## NCU02207 (CCT-beta) in Neurospora crassa

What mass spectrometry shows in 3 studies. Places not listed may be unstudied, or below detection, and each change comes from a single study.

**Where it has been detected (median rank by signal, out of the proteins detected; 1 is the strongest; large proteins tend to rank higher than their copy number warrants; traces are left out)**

mycelium: no. 110 of 3600 (1 study)
conidia: no. 130 of 3600 (1 study)
cultured cells: no. 210 of 3200 (2 studies, 110 to 300)